Bacillus subtilis rplF Large ribosomal subunit protein uL6

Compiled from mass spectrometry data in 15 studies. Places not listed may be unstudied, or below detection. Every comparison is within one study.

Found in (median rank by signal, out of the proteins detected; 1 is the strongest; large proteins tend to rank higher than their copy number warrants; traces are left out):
- cultured cells [#36 of 1600 (9 studies, middle half 14 to 120)]
- pellicle biofilm [#47 of 2500 (1 study)]
- spores [#170 of 1500 (2 studies, 120 to 230)]
- spores and germinating cells [#240 of 1500 (1 study)]

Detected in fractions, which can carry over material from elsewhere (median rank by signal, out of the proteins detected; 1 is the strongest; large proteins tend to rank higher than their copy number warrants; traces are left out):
- cultured cells, soluble fraction [#90 of 1700 (1 study)]
- cultured cells, cytosol [#150 of 930 (2 studies, 84 to 220)]

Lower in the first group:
- 3% ethanol (60 min) vs untreated [Bacillus subtilis PY79 wild-type cells]: 1.8x (n=3)
- 3% ethanol (60 min) vs untreated, in stressosome deletion strain [Bacillus subtilis PY79 cells with clean deletion of rsbRA-rsbS and all other stressosome components]: 2.2x (n=3)
- 3% ethanol (60 min) vs untreated, in rsbRA/rsbS stop-codon strain [Bacillus subtilis PY79 cells with stop codons in rsbRA and rsbS and deletion of other stressosome components]: 1.9x (n=3)
- transition phase vs late exponential phase, wild type [Bacillus subtilis 168 cells grown in LB]: 2.2x (n=4)